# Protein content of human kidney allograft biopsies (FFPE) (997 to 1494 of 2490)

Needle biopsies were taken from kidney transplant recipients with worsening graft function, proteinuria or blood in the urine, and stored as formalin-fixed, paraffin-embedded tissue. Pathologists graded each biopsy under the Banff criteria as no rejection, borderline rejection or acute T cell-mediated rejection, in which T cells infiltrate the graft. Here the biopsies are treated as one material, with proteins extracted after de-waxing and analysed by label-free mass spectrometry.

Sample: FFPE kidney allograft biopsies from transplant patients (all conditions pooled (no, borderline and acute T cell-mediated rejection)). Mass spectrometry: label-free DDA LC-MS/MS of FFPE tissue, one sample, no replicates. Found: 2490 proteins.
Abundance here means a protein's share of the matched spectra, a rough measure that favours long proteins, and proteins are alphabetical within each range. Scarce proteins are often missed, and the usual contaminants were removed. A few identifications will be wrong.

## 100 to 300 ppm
A1BG [P04217]; ABCD3 [P28288]; ABHD11 [Q8NFV4]; ABRACL [Q9P1F3]; ACAD11 [Q709F0]; ACADL [P28330]; ACAT2 [Q9BWD1]; ACE2 [Q9BYF1]; ACLY [P53396]; ACOT9 [Q9Y305]; ACOX2 [Q99424]; ACP1 [P24666]; ACP2 [P11117].
ACSF3 [Q4G176]; ACSS1 [Q9NUB1]; ACTBL2 [Q562R1]; ACY3 [Q96HD9]; AHCYL1 [O43865]; AHNAK [Q09666]; AHSA1 [O95433]; AKAP12 [Q02952]; ALDH16A1 [Q8IZ83]; ALDH1A2 [O94788]; ANG [P03950]; ANP32B [Q92688]; ANP32E [Q9BTT0].
AOC1 [P19801]; AP2B1 [P63010]; API5 [Q9BZZ5]; APOC3 [P02656]; APOO [Q9BUR5]; ARF5 [P84085]; ARF6 [P62330]; ARG2 [P78540]; ARL1 [P40616]; ARL3 [P36405]; ARL6IP5 [O75915]; ARPC1A [Q92747]; ARPC5L [Q9BPX5].
ARSA [P15289]; ASPDH [A6ND91]; ATP5F1E [P56381]; ATP5MF [P56134]; ATP6V0A1 [Q93050]; ATP6V0D1 [P61421]; ATP6V1C1 [P21283]; ATPAF2 [Q8N5M1]; AZU1 [P20160]; BCAM [P50895]; BCAT2 [O15382]; BCKDHA [P12694]; BCKDHB [P21953].
BCL2L13 [Q9BXK5]; BIN1 [O00499]; BPNT1 [O95861]; BSG [P35613]; BTF3 [P20290]; BUB3 [O43684]; C8orf82 [Q6P1X6]; C9 [P02748]; CA12 [O43570]; CALU [O43852]; CAPS [Q13938]; CBR4 [Q8N4T8]; CCAR2 [Q8N163].
CD14 [P08571]; CD163 [Q86VB7]; CD44 [P16070]; CD74 [P04233]; CDHR2 [Q9BYE9]; CDK5RAP3 [Q96JB5]; CDV3 [Q9UKY7]; CFB [P00751]; CFH [P08603]; CHCHD2 [Q9Y6H1]; CHID1 [Q9BWS9]; CLINT1 [Q14677]; CMA1 [P23946].
CNN1 [P51911]; CNN2 [Q99439]; COL4A3 [Q01955]; COMMD3 [Q9UBI1]; COMMD9 [Q9P000]; COMT [P21964]; COPS4 [Q9BT78]; COX7A2 [P14406]; CPA3 [P15088]; CPNE1 [Q99829]; CPNE3 [O75131]; CPPED1 [Q9BRF8]; CPSF6 [Q16630].
CRIP2 [P52943]; CSRP2 [Q16527]; CTNNA1 [P35221]; CTNNB1 [P35222]; CTNND1 [O60716]; CTTN [Q14247]; CUTA [O60888]; CYB5B [O43169]; CYRIB [Q9NUQ9]; DAO [P14920]; DAP3 [P51398]; DARS2 [Q6PI48]; DAZAP1 [Q96EP5].
DBNL [Q9UJU6]; DDAH2 [O95865]; DDB1 [Q16531]; DDRGK1 [Q96HY6]; DERA [Q9Y315]; DHX15 [O43143]; DIABLO [Q9NR28]; DNM1L [O00429]; DNM2 [P50570]; DNPEP [Q9ULA0]; DNPH1 [O43598]; DPM1 [O60762]; DPP3 [Q9NY33].
DPP7 [Q9UHL4]; DPYSL3 [Q14195]; DRG1 [Q9Y295]; DTYMK [P23919]; DUSP23 [Q9BVJ7]; DUSP3 [P51452]; DUT [P33316]; EDF1 [O60869]; EEF1B2 [P24534]; EFHD1 [Q9BUP0]; EFHD2 [Q96C19]; EHD2 [Q9NZN4]; EIF1AX [P47813].
EIF2S2 [P20042]; EIF3B [P55884]; EIF3E [P60228]; EIF3G [O75821]; EIF3I [Q13347]; EIF3L [Q9Y262]; EIF4B [P23588]; EIF4E [P06730]; ELANE [P08246]; EMD [P50402]; EML2 [O95834]; ENO3 [P13929]; ENPP6 [Q6UWR7].
ENTPD5 [O75356]; EPB41L2 [O43491]; ERAP1 [Q9NZ08]; ERO1A [Q96HE7]; ESYT1 [Q9BSJ8]; ETF1 [P62495]; ETFDH [Q16134]; EWSR1 [Q01844]; F2 [P00734]; FABP4 [P15090]; FAHD2A [Q96GK7]; FAM162A [Q96A26]; FARSA [Q9Y285].
FARSB [Q9NSD9]; FAU [P62861]; FBLN1 [P23142]; FBLN5 [Q9UBX5]; FDX1 [P10109]; FECH [P22830]; FERMT3 [Q86UX7]; FHIT [P49789]; FHL1 [Q13642]; FKBP1A [P62942]; FKBP4 [Q02790]; FSCN1 [Q16658]; G3BP2 [Q9UN86].
GARS1 [P41250]; GC [P02774]; GCA [P28676]; GCDH [Q92947]; GDI1 [P31150]; GET3 [O43681]; GGACT [Q9BVM4]; GIMAP4 [Q9NUV9]; GLIPR2 [Q9H4G4]; GLO1 [Q04760]; GLYATL1 [Q969I3]; GMFB [P60983]; GMPPA [Q96IJ6].
GNA13 [Q14344]; GNAQ [P50148]; GPD1L [Q8N335]; GPT [P24298]; GPX4 [P36969]; GRB2 [P62993]; GSTA2 [P09210]; GSTM2 [P28161]; GUSB [P08236]; H1-0 [P07305]; H1-10 [Q92522]; H1-5 [P16401]; H2BC1 [Q96A08].
HAAO [P46952]; HAGH [Q16775]; HARS1 [P12081]; HCLS1 [P14317]; HDGFL3 [Q9Y3E1]; HEBP2 [Q9Y5Z4]; HINT2 [Q9BX68]; HLA-DPA1 [P20036]; HMGN1 [P05114]; HNMT [P50135]; HNRNPAB [Q99729]; HNRNPH2 [P55795]; HPCAL1 [P37235].
HTRA2 [O43464]; IARS2 [Q9NSE4]; IBA57 [Q5T440]; IDH3B [O43837]; IDH3G [P51553]; IGHG2 [P01859]; IGKV2-40 [A0A087WW87]; IL4I1 [Q96RQ9]; ILK [Q13418]; IMMT [Q16891]; IMPA2 [O14732]; ISOC1 [Q96CN7]; ITGA1 [P56199].
ITIH4 [Q14624]; JCHAIN [P01591]; JUP [P14923]; KARS1 [Q15046]; KMO [O15229]; KNG1 [P01042]; L2HGDH [Q9H9P8]; LAMP2 [P13473]; LAMTOR3 [Q9UHA4]; LANCL1 [O43813]; LARS1 [Q9P2J5]; LCN2 [P80188]; LDHD [Q86WU2].
LGMN [Q99538]; LMAN1 [P49257]; LMAN2 [Q12907]; LONP1 [P36776]; LRP1 [Q07954]; LSM3 [P62310]; LSM6 [P62312]; LSM8 [O95777]; LXN [Q9BS40]; LYPLA1 [O75608]; LYPLA2 [O95372]; MACROD1 [Q9BQ69]; MAGOH [P61326].
MAPRE1 [Q15691]; MARCKS [P29966]; MATN2 [O00339]; MECP2 [P51608]; MFAP4 [P55083]; MFGE8 [Q08431]; MGP [P08493]; MGST3 [O14880]; MIF [P14174]; MIOX [Q9UGB7]; MMAB [Q96EY8]; MMUT [P22033]; MOB1B [Q7L9L4].
MRPL11 [Q9Y3B7]; MRPL12 [P52815]; MRPL19 [P49406]; MRPL22 [Q9NWU5]; MRPL23 [Q16540]; MRPL41 [Q8IXM3]; MRPL43 [Q8N983]; MRPL49 [Q13405]; MRPS14 [O60783]; MRPS23 [Q9Y3D9]; MRPS28 [Q9Y2Q9]; MRPS34 [P82930]; MRPS7 [Q9Y2R9].
MRPS9 [P82933]; MSI2 [Q96DH6]; MTX2 [O75431]; MYDGF [Q969H8]; MYH1 [P12882]; MYH10 [P35580]; MYL1 [P05976]; MYLK [Q15746]; MYO1C [O00159]; MYO6 [Q9UM54]; MZB1 [Q8WU39]; NANS [Q9NR45]; NAPSA [O96009].
NAXD [Q8IW45]; NAXE [Q8NCW5]; NDUFA7 [O95182]; NDUFB4 [O95168]; NDUFC2 [O95298]; NDUFS5 [O43920]; NDUFS7 [O75251]; NIPSNAP2 [O75323]; NNMT [P40261]; NNT [Q13423]; NRAS [P01111]; NT5C [Q8TCD5]; NTPCR [Q9BSD7].
NUCB1 [Q02818]; NUCKS1 [Q9H1E3]; OLA1 [Q9NTK5]; OPLAH [O14841]; OTUB1 [Q96FW1]; OXCT1 [P55809]; OXSR1 [O95747]; Immunoglobulin alpha-2 heavy chain (P0DOX2); PABPN1 [Q86U42]; PAFAH1B1 [P43034]; PAFAH1B2 [P68402]; PAICS [P22234]; PALLD [Q8WX93].
PARP1 [P09874]; PARVA [Q9NVD7]; PAXX [Q9BUH6]; PCMT1 [P22061]; PCNP [Q8WW12]; PDAP1 [Q13442]; PDCD5 [O14737]; PDCD6IP [Q8WUM4]; PDLIM1 [O00151]; PDLIM7 [Q9NR12]; PDZD11 [Q5EBL8]; PEBP4 [Q96S96]; PEF1 [Q9UBV8].
PFDN2 [Q9UHV9]; PFKM [P08237]; PFKP [Q01813]; PFN2 [P35080]; PICALM [Q13492]; PLD3 [Q8IV08]; PLS1 [Q14651]; PMPCB [O75439]; PMVK [Q15126]; POLDIP2 [Q9Y2S7]; POTEI [P0CG38]; POTEJ [P0CG39]; PPCS [Q9HAB8].
PPIF [P30405]; PPM1A [P35813]; PPP2R2A [P63151]; PPT1 [P50897]; PRCP [P42785]; PRG2 [P13727]; PRKAR1A [P10644]; PRPS1 [P60891]; PSMB10 [P40306]; PSMB7 [Q99436]; PSMC2 [P35998]; PSMC3 [P17980]; PSMC4 [P43686].
PSMC5 [P62195]; PSMC6 [P62333]; PSMD12 [O00232]; PSMD3 [O43242]; PSMD4 [P55036]; PSMD5 [Q16401]; PSME3 [P61289]; PTGDS [P41222]; PTMA [P06454]; PTPA [Q15257]; PTX3 [P26022]; PYCARD [Q9ULZ3]; RAB18 [Q9NP72].
RAB1B [Q9H0U4]; RAB21 [Q9UL25]; RAB29 [O14966]; RAB35 [Q15286]; RAB8A [P61006]; RAB8B [Q92930]; RAB9A [P51151]; RAC1 [P63000]; RAP2B [P61225]; RARS1 [P54136]; RBBP4 [Q09028]; RBM39 [Q14498]; RBM47 [A0AV96].
RCN1 [Q15293]; RDH11 [Q8TC12]; RDX [P35241]; REEP5 [Q00765]; RHOC [P08134]; RNASE1 [P07998]; RNASE2 [P10153]; RNASE3 [P12724]; RNASE6 [Q93091]; RO60 [P10155]; RPL21 [P46778]; RPL32 [P62910]; RPL37A [P61513].
RPLP1 [P05386]; RPS27 [P42677]; RTCA [O00442]; RUVBL2 [Q9Y230]; S100A1 [P23297]; SAP18 [O00422]; SAR1A [Q9NR31]; SAR1B [Q9Y6B6]; SARDH [Q9UL12]; SAT2 [Q96F10]; SCCPDH [Q8NBX0]; SCPEP1 [Q9HB40]; SCRN2 [Q96FV2].
SDSL [Q96GA7]; SEC61B [P60468]; SELENOH [Q8IZQ5]; SEPTIN11 [Q9NVA2]; SEPTIN7 [Q16181]; SERPINB9 [P50453]; SF3B3 [Q15393]; SF3B6 [Q9Y3B4]; SGSH [P51688]; SIRT3 [Q9NTG7]; SLC25A12 [O75746]; SLC25A24 [Q6NUK1]; SLC25A4 [P12235].
SLC27A2 [O14975]; SLC3A1 [Q07837]; SLC4A4 [Q9Y6R1]; SLC5A2 [P31639]; SLC6A19 [Q695T7]; SNAPIN [O95295]; SNRPA [P09012]; SNRPA1 [P09661]; SNRPE [P62304]; SNRPGP15 [A8MWD9]; SNU13 [P55769]; SNX1 [Q13596]; SNX17 [Q15036].
SRP14 [P37108]; SRP9 [P49458]; STX12 [Q86Y82]; STX3 [Q13277]; STXBP2 [Q15833]; SULT1A1 [P50225]; SULT1C2 [O00338]; SUSD2 [Q9UGT4]; SYNJ2BP [P57105]; SYPL1 [Q16563]; TARDBP [Q13148]; TARS1 [P26639]; TBCB [Q99426].
TFG [Q92734]; TIMM13 [Q9Y5L4]; TMED10 [P49755]; TMED7 [Q9Y3B3]; TMED9 [Q9BVK6]; TMEM109 [Q9BVC6]; TMEM43 [Q9BTV4]; TMPO [P42167]; TOLLIP [Q9H0E2]; TOM1 [O60784]; TOMM22 [Q9NS69]; TOMM70 [O94826]; TPD52 [P55327].
TPM2 [P07951]; TPM3 [P06753]; TPSAB1 [Q15661]; TRA2A [Q13595]; TSNAX [Q99598]; TSTD1 [Q8NFU3]; TUBB6 [Q9BUF5]; TWF2 [Q6IBS0]; TXNL1 [O43396]; TXNRD1 [Q16881]; U2AF2 [P26368]; UBA2 [Q9UBT2]; UBE2K [P61086].
UBXN1 [Q04323]; UFM1 [P61960]; UGT2A3 [Q6UWM9]; UQCR10 [Q9UDW1]; UQCRH [P07919]; UROD [P06132]; USO1 [O60763]; USP14 [P54578]; USP5 [P45974]; VAMP2 [P63027]; VAMP8 [Q9BV40]; VBP1 [P61758]; VPS25 [Q9BRG1].
VPS26A [O75436]; VPS29 [Q9UBQ0]; XPNPEP2 [O43895].

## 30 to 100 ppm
ACTN2 [P35609]; C1QB [P02746]; CCDC124 [Q96CT7]; FABP5 [Q01469]; GAMT [Q14353]; GFUS [Q13630]; HDHD5 [Q9BXW7]; MRPL1 [Q9BYD6]; MRPL15 [Q9P015]; NAP1L1 [P55209]; ORM2 [P19652]; PDCD10 [Q9BUL8]; PPP1CB [P62140]; RARRES2 [Q99969].